**Human MDA-MB-468 breast cancer cells 12 hours after replacing methionine with homocysteine in the medium**

Most cancer cells, MDA-MB-468 breast cancer cells among them, cannot proliferate when homocysteine replaces methionine in the medium. Insufficient synthesis of S-adenosylmethionine (SAM) is thought to be the trigger. Cells exposed to homocysteine medium for 12 hours are compared with cells in methionine medium.

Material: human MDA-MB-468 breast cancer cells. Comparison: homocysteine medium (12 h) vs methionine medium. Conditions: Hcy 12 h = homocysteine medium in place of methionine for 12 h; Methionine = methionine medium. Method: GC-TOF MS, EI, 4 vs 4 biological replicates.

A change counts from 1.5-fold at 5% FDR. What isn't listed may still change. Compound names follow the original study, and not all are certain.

Of 134 compounds compared, 5 were higher and 13 lower in “Hcy 12 h” than in “Methionine”.

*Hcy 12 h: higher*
MG 16:0; 2.3-fold, 4/4 agree, q=0.002
MG 18:1; 1.9-fold, 4/4 agree, q=0.02
Nicotinamide; 1.9-fold, 4/4 agree, q=0.03
UDP-N-acetylglucosamine; 1.8-fold, 4/4 agree, q=0.002
Glycerol 3-phosphate; 1.7-fold, 4/4 agree, q=0.002

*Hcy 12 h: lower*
Ribitol; 3.5-fold, 4/4 agree, q=0.008
5'-Methylthioadenosine; 2.6-fold, 4/4 agree, q=0.0002
Homoserine; 2.6-fold, 4/4 agree, q=0.002
Cysteinylglycine; 2.4-fold, 4/4 agree, q=0.01
Adenine; 2.3-fold, 4/4 agree, q=0.002
2-Hydroxyglutaric acid; 1.9-fold, 4/4 agree, q=0.002
Uridine; 1.9-fold, 4/4 agree, q=0.03
2-Oxoglutaric acid; 1.8-fold, 4/4 agree, q=0.03
Isothreonic acid; 1.8-fold, 4/4 agree, q=0.02
Maltotriose; 1.7-fold, 4/4 agree, q=0.03
GABA; 1.7-fold, 4/4 agree, q=0.01
N-Acetylaspartic acid; 1.6-fold, 4/4 agree, q=0.01
myo-Inositol; 1.5-fold, 4/4 agree, q=0.04

Monoacylglycerols (MG 16:0, MG 18:1) and glycerol 3-phosphate rise, suggesting a shift in glycerolipid turnover. Ribitol falls 3.5-fold. Methylthioadenosine, homoserine, cysteinylglycine and adenine fall.